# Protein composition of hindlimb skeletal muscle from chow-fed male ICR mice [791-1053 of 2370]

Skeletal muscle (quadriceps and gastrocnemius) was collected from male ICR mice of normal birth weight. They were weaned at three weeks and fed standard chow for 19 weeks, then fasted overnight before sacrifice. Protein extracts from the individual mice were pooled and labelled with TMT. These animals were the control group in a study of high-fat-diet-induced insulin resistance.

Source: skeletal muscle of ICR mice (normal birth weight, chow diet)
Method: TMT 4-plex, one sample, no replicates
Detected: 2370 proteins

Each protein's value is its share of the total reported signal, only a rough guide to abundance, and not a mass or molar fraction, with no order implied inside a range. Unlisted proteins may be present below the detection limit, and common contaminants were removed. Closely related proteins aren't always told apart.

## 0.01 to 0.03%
symbol,accession,protein name
Abcb7,Q61102,"Iron-sulfur clusters transporter ABCB7, mitochondrial"
Abhd11,Q8K4F5,sn-1-specific diacylglycerol lipase ABHD11
Ace,P09470,Angiotensin-converting enzyme
Acox1,Q9R0H0,Peroxisomal acyl-coenzyme A oxidase 1
Acsl6,Q91WC3,Long-chain-fatty-acid--CoA ligase 6
Acss1,Q99NB1,"Acetyl-coenzyme A synthetase 2-like, mitochondrial"
Actr3,Q99JY9,Actin-related protein 3
Acy1,Q99JW2,Aminoacylase-1
Acyp1,P56376,Acylphosphatase-1
Adrm1,Q9JKV1,Proteasomal ubiquitin receptor ADRM1
Ago2,Q8CJG0,Protein argonaute-2
Ahsg,P29699,Alpha-2-HS-glycoprotein
Aldh1a1,P24549,Aldehyde dehydrogenase 1A1
Amd1/Amd2,P0DMN7,S-adenosylmethionine decarboxylase proenzyme 1
Ank3,G5E8K5,Ankyrin-3
Ap4e1,Q80V94,AP-4 complex subunit epsilon-1
Apoc1,P34928,Apolipoprotein C-I
Arhgdib,Q61599,Rho GDP-dissociation inhibitor 2
Arpc1b,Q9WV32,Actin-related protein 2/3 complex subunit 1B
Arpc2,Q9CVB6,Actin-related protein 2/3 complex subunit 2
Art3,Q8R2G4,Ecto-ADP-ribosyltransferase 3
Asph,Q8BSY0,Aspartyl/asparaginyl beta-hydroxylase
Atad1,Q9D5T0,Outer mitochondrial transmembrane helix translocase
Atad3a,Q925I1,ATPase family AAA domain-containing protein 3A
Atp2b1,G5E829,Plasma membrane calcium-transporting ATPase 1
Atp5mk,Q78IK2,"ATP synthase F(0) complex subunit k, mitochondrial"
Bcap29,Q61334,B-cell receptor-associated protein 29
Bola1,Q9D8S9,BolA-like protein 1
Bpgm,P15327,Bisphosphoglycerate mutase
Bzw1,Q9CQC6,eIF5-mimic protein 2
Camk2g,Q923T9,Calcium/calmodulin-dependent protein kinase type II subunit gamma
Cap2,Q9CYT6,Adenylyl cyclase-associated protein 2
Capn2,O08529,Calpain-2 catalytic subunit
Cavin4,A2AMM0,Caveolae-associated protein 4
Cbfb,Q08024,Core-binding factor subunit beta
Ccdc91,Q9D8L5,Coiled-coil domain-containing protein 91
Cd47,Q61735,Leukocyte surface antigen CD47
Cdnf,Q8CC36,Cerebral dopamine neurotrophic factor
Cep162,Q6ZQ06,Centrosomal protein of 162 kDa
Cfl1,P18760,Cofilin-1
Ckb,Q04447,Creatine kinase B-type
Clpb,Q60649,Mitochondrial disaggregase
Clta,O08585,Clathrin light chain A
Cltb,Q6IRU5,Clathrin light chain B
Cops6,O88545,COP9 signalosome complex subunit 6
Cops7a,Q9CZ04,COP9 signalosome complex subunit 7a
Cops8,Q8VBV7,COP9 signalosome complex subunit 8
Coq3,Q8BMS4,"Ubiquinone biosynthesis O-methyltransferase, mitochondrial"
Coq5,Q9CXI0,"2-methoxy-6-polyprenyl-1,4-benzoquinol methylase, mitochondrial"
Coq7,P97478,"NADPH-dependent 3-demethoxyubiquinone 3-hydroxylase, mitochondrial"
Cpped1,Q8BFS6,Serine/threonine-protein phosphatase CPPED1
Creld1,Q91XD7,Protein disulfide isomerase Creld1
Csrp1,P97315,Cysteine and glycine-rich protein 1
Csrp3,P50462,Cysteine and glycine-rich protein 3
Ctsb,P10605,Cathepsin B
Cul4a,Q3TCH7,Cullin-4A
Cyrib,Q921M7,CYFIP-related Rac1 interactor B
Dag1,Q62165,Dystroglycan 1
Dctn1,O08788,Dynactin subunit 1
Ddah1,Q9CWS0,"N(G),N(G)-dimethylarginine dimethylaminohydrolase 1"
Ddost,O54734,Dolichyl-diphosphooligosaccharide--protein glycosyltransferase 48 kDa subunit
Ddt,O35215,D-dopachrome decarboxylase
Dglucy,Q8BH86,"D-glutamate cyclase, mitochondrial"
Dnaja4,Q9JMC3,DnaJ homolog subfamily A member 4
Dpysl3,Q62188,Dihydropyrimidinase-related protein 3
Dusp29,Q8BK84,Dual specificity phosphatase 29
Dync1i2,O88487,Cytoplasmic dynein 1 intermediate chain 2
Eea1,Q8BL66,Early endosome antigen 1
Eef1e1,Q9D1M4,Eukaryotic translation elongation factor 1 epsilon-1
Eif3b,Q8JZQ9,Eukaryotic translation initiation factor 3 subunit B
Eif3f,Q9DCH4,Eukaryotic translation initiation factor 3 subunit F
Eif4b,Q8BGD9,Eukaryotic translation initiation factor 4B
Elob,P62869,Elongin-B
Eloc,P83940,Elongin-C
Epb41l2,O70318,Band 4.1-like protein 2
Ephx1,Q9D379,Epoxide hydrolase 1
Ephx2,P34914,Bifunctional epoxide hydrolase 2
Eri3,Q8C460,ERI1 exoribonuclease 3
Erlin2/Erlin1,Q8BFZ9,Erlin-2
Esd,Q9R0P3,S-formylglutathione hydrolase
Fam162a,Q9D6U8,Protein FAM162A
Fermt2,Q8CIB5,Fermitin family homolog 2
Fgg,Q8VCM7,Fibrinogen gamma chain
Fhod1,Q6P9Q4,FH1/FH2 domain-containing protein 1
Fkbp1a,P26883,Peptidyl-prolyl cis-trans isomerase FKBP1A
Fmo2,Q8K2I3,Dimethylaniline monooxygenase [N-oxide-forming] 2
Ganab,Q8BHN3,Neutral alpha-glucosidase AB
Gdi1,P50396,Rab GDP dissociation inhibitor alpha
Ggct,Q9D7X8,Gamma-glutamylcyclotransferase
Glrx5,Q80Y14,"Glutaredoxin-related protein 5, mitochondrial"
Gnas,P63094,Guanine nucleotide-binding protein G(s) subunit alpha isoforms short
Gnb1/Gnb2/Gnb3,P62874,Guanine nucleotide-binding protein G(I)/G(S)/G(T) subunit beta-1
Gng5,Q80SZ7,Guanine nucleotide-binding protein G(I)/G(S)/G(O) subunit gamma-5
Grb2,Q60631,Growth factor receptor-bound protein 2
H2-D1,P01899,"H-2 class I histocompatibility antigen, D-B alpha chain"
H2az2/H2az1/Hist1h2ap/…,Q3THW5,Histone H2A.V
Hmox2,O70252,Heme oxygenase 2
Hnrnpab,Q99020,Heterogeneous nuclear ribonucleoprotein A/B
Hnrnpd,Q60668,Heterogeneous nuclear ribonucleoprotein D0
Homer1,Q9Z2Y3,Homer protein homolog 1
Hsd17b10,O08756,3-hydroxyacyl-CoA dehydrogenase type-2
Hspa2,P17156,Heat shock-related 70 kDa protein 2
Hspb7,P35385,Heat shock protein beta-7
Huwe1,Q7TMY8,E3 ubiquitin-protein ligase HUWE1
Igf2r,Q07113,Cation-independent mannose-6-phosphate receptor
Ilk,O55222,Scaffold protein ILK
Itih1,Q61702,Inter-alpha-trypsin inhibitor heavy chain H1
Jsrp1,Q3MI48,Junctional sarcoplasmic reticulum protein 1
Kyat1,Q8BTY1,Kynurenine--oxoglutarate transaminase 1
Lamp1,P11438,Lysosome-associated membrane glycoprotein 1
Lmnb2,P21619,Lamin-B2
Lnpk,Q7TQ95,Endoplasmic reticulum junction formation protein lunapark
Lypla2,Q9WTL7,Acyl-protein thioesterase 2
Macf1,Q9QXZ0,"Microtubule-actin cross-linking factor 1, isoforms 1/2/3/4"
Macrod1,Q922B1,ADP-ribose glycohydrolase MACROD1
Maob,Q8BW75,Amine oxidase [flavin-containing] B
Map2k1,P31938,Dual specificity mitogen-activated protein kinase kinase 1
Mapk1,P63085,Mitogen-activated protein kinase 1
Mapre1,Q61166,Microtubule-associated protein RP/EB family member 1
Mccc1,Q99MR8,"Methylcrotonoyl-CoA carboxylase subunit alpha, mitochondrial"
Mccc2,Q3ULD5,"Methylcrotonoyl-CoA carboxylase beta chain, mitochondrial"
Mecr,Q9DCS3,"Enoyl-[acyl-carrier-protein] reductase, mitochondrial"
Mesd,Q9ERE7,LRP chaperone MESD
Mettl26,Q9DCS2,Methyltransferase-like 26
Mgll,O35678,Monoglyceride lipase
Mia3,Q8BI84,Transport and Golgi organization protein 1 homolog
Mif,P34884,Macrophage migration inhibitory factor
Mmut,P16332,"Methylmalonyl-CoA mutase, mitochondrial"
Mpc1,P63030,Mitochondrial pyruvate carrier 1
Mrc1,Q61830,Macrophage mannose receptor 1
Mtap,Q9CQ65,S-methyl-5'-thioadenosine phosphorylase
Mtarc2,Q922Q1,Mitochondrial amidoxime reducing component 2
Mtnd4,P03911,NADH-ubiquinone oxidoreductase chain 4
Mup2/Mup18/Mup1/…,P11589,Major urinary protein 2
Myl6b,Q8CI43,Myosin light chain 6B
Nans,Q99J77,N-acetylneuraminate-9-phosphate synthase
Ndufa5,Q9CPP6,NADH dehydrogenase [ubiquinone] 1 alpha subcomplex subunit 5
Ndufb11,O09111,"NADH dehydrogenase [ubiquinone] 1 beta subcomplex subunit 11, mitochondrial"
Nefh,P19246,Neurofilament heavy polypeptide
Nit2,Q9JHW2,Omega-amidase NIT2
Nomo1,Q6GQT9,BOS complex subunit NOMO1
Nono,Q99K48,Non-POU domain-containing octamer-binding protein
Nqo2,Q9JI75,Ribosyldihydronicotinamide dehydrogenase [quinone]
Nrap,Q80XB4,Nebulin-related-anchoring protein
Nsf,P46460,Vesicle-fusing ATPase
Nt5c1a,A3KFX0,Cytosolic 5'-nucleotidase 1A
Nudc,O35685,Nuclear migration protein nudC
P01864,P01864,Ig gamma-2A chain C region secreted form
P03987,P03987,Ig gamma-3 chain C region
P06330,P06330,Ig heavy chain V region AC38 205.12
Pacsin3,Q99JB8,Protein kinase C and casein kinase II substrate protein 3
Pafah1b1,P63005,Platelet-activating factor acetylhydrolase IB subunit beta
Pank4,Q80YV4,4'-phosphopantetheine phosphatase
Pcbp1/Pcbp3,P60335,Poly(rC)-binding protein 1
Pcyox1,Q9CQF9,Prenylcysteine oxidase 1
Pdap1,Q3UHX2,28 kDa heat- and acid-stable phosphoprotein
Pdlim1,O70400,PDZ and LIM domain protein 1
Pepd,Q11136,Xaa-Pro dipeptidase
Pfdn6,Q03958,Prefoldin subunit 6
Pgls,Q9CQ60,6-phosphogluconolactonase
Phospho1,Q8R2H9,Phosphoethanolamine/phosphocholine phosphatase
Plin1,Q8CGN5,Perilipin-1
Plin3,Q9DBG5,Perilipin-3
Pls3,Q99K51,Plastin-3
Pmpca,Q9DC61,Mitochondrial-processing peptidase subunit alpha
Pmpcb,Q9CXT8,Mitochondrial-processing peptidase subunit beta
Ppa2,Q91VM9,"Inorganic pyrophosphatase 2, mitochondrial"
Ppib,P24369,Peptidyl-prolyl cis-trans isomerase B
Ppm1a,P49443,Protein phosphatase 1A
Ppp1cb,P62141,Serine/threonine-protein phosphatase PP1-beta catalytic subunit
Ppp2r2a,Q6P1F6,Serine/threonine-protein phosphatase 2A 55 kDa regulatory subunit B alpha isoform
Ppp3r1,Q63810,Calcineurin subunit B type 1
Ppp6c,Q9CQR6,Serine/threonine-protein phosphatase 6 catalytic subunit
Ppt1,O88531,Palmitoyl-protein thioesterase 1
Prkab2,Q6PAM0,5'-AMP-activated protein kinase subunit beta-2
Prkag1,O54950,5'-AMP-activated protein kinase subunit gamma-1
Prkar1a,Q9DBC7,cAMP-dependent protein kinase type I-alpha regulatory subunit
Prps1,Q9D7G0,Ribose-phosphate pyrophosphokinase 1
Prxl2a,Q9CYH2,Peroxiredoxin-like 2A
Psma2,P49722,Proteasome subunit alpha type-2
Psma5,Q9Z2U1,Proteasome subunit alpha type-5
Psmd4,O35226,26S proteasome non-ATPase regulatory subunit 4
Psmd7,P26516,26S proteasome non-ATPase regulatory subunit 7
Psme2,P97372,Proteasome activator complex subunit 2
Ptges3,Q9R0Q7,Prostaglandin E synthase 3
Ptgr2,Q8VDQ1,Prostaglandin reductase 2
Ptpa,P58389,Serine/threonine-protein phosphatase 2A activator
Ptrhd1,D3Z4S3,Putative peptidyl-tRNA hydrolase PTRHD1
Pura,P42669,Transcriptional activator protein Pur-alpha
Rab12,P35283,Ras-related protein Rab-12
Rab6a/Rab6b,P35279,Ras-related protein Rab-6A
Rala,P63321,Ras-related protein Ral-A
Rbbp7/Rbbp4,Q60973,Histone-binding protein RBBP7
Rmdn1,Q9DCV4,Regulator of microtubule dynamics protein 1
Rnf123,Q5XPI3,E3 ubiquitin-protein ligase RNF123
Rnpep,Q8VCT3,Aminopeptidase B
Rpl13,P47963,Large ribosomal subunit protein eL13
Rpl17,Q9CPR4,Large ribosomal subunit protein uL22
Rpl21,O09167,Large ribosomal subunit protein eL21
Rpl23,P62830,Large ribosomal subunit protein uL14
Rpl28,P41105,Large ribosomal subunit protein eL28
Rplp2,P99027,Large ribosomal subunit protein P2
Rps12,P63323,Small ribosomal subunit protein eS12
Rps14,P62264,Small ribosomal subunit protein uS11
Rps18,P62270,Small ribosomal subunit protein uS13
Rps21,Q9CQR2,Small ribosomal subunit protein eS21
Rps25,P62852,Small ribosomal subunit protein eS25
Rps26,P62855,Small ribosomal subunit protein eS26
Rps5,P97461,Small ribosomal subunit protein uS7
Rps6ka3,P18654,Ribosomal protein S6 kinase alpha-3
Rps7,P62082,Small ribosomal subunit protein eS7
RtcA,Q9D7H3,RNA 3'-terminal phosphate cyclase
RTRAF,Q9CQE8,"RNA transcription, translation and transport factor protein"
S100a10,P08207,Protein S100-A10
S100a4,P07091,Protein S100-A4
Sccpdh,Q8R127,Saccharopine dehydrogenase-like oxidoreductase
Scn4b,Q7M729,Sodium channel regulatory subunit beta-4
Sec23a,Q01405,Protein transport protein Sec23A
Selenow,P63300,Selenoprotein W
Septin2,P42208,Septin-2
Serpinb1a,Q9D154,Leukocyte elastase inhibitor A
Serpinf2,Q61247,Alpha-2-antiplasmin
Setd7,Q8VHL1,Histone-lysine N-methyltransferase SETD7
Sgca,P82350,Alpha-sarcoglycan
Sgta,Q8BJU0,Small glutamine-rich tetratricopeptide repeat-containing protein alpha
Slc27a1,Q60714,Long-chain fatty acid transport protein 1
Snx5,Q9D8U8,Sorting nexin-5
Srprb,P47758,Signal recognition particle receptor subunit beta
Stt3a,P46978,Dolichyl-diphosphooligosaccharide--protein glycosyltransferase subunit STT3A
Sugt1,Q9CX34,Protein SGT1 homolog
Sun2,Q8BJS4,SUN domain-containing protein 2
Supt5h,O55201,Transcription elongation factor SPT5
Syne1,Q6ZWR6,Nesprin-1
Tcap,O70548,Telethonin
Tfam,P40630,"Transcription factor A, mitochondrial"
Thbs4,Q9Z1T2,Thrombospondin-4
Timm10,P62073,Mitochondrial import inner membrane translocase subunit Tim10
Timm8b,P62077,Mitochondrial import inner membrane translocase subunit Tim8 B
Tmed10,Q9D1D4,Transmembrane emp24 domain-containing protein 10
Tmem11,Q8BK08,"Transmembrane protein 11, mitochondrial"
Tmem65,Q4VAE3,Transmembrane protein 65
Tmpo,Q61029,"Lamina-associated polypeptide 2, isoforms beta/delta/epsilon/gamma"
Tomm5,B1AXP6,Mitochondrial import receptor subunit TOM5 homolog
Tpp1,O89023,Tripeptidyl-peptidase 1
Tppp3,Q9CRB6,Tubulin polymerization-promoting protein family member 3
Tuba8,Q9JJZ2,Tubulin alpha-8 chain
Txndc17,Q9CQM5,Thioredoxin domain-containing protein 17
Txnl1,Q8CDN6,Thioredoxin-like protein 1
Txnrd2,Q9JLT4,"Thioredoxin reductase 2, mitochondrial"
Uba3,Q8C878,NEDD8-activating enzyme E1 catalytic subunit
Ube2d3/Ube2d2b/Ube2d2,P61079,Ubiquitin-conjugating enzyme E2 D3
Ube2m,P61082,NEDD8-conjugating enzyme Ubc12
Ubr1,O70481,E3 ubiquitin-protein ligase UBR1
Ufc1,Q9CR09,Ubiquitin-fold modifier-conjugating enzyme 1
Uqcc2,Q9CQY6,Ubiquinol-cytochrome c reductase complex assembly factor 2
Usp15,Q8R5H1,Ubiquitin carboxyl-terminal hydrolase 15
Vbp1,P61759,Prefoldin subunit 3
Vps36,Q91XD6,Vacuolar protein-sorting-associated protein 36
Vwa5a,Q99KC8,von Willebrand factor A domain-containing protein 5A
Wfs1,P56695,Wolframin
Xdh,Q00519,Xanthine dehydrogenase/oxidase
Xirp1,O70373,Xin actin-binding repeat-containing protein 1
Xpo1,Q6P5F9,Exportin-1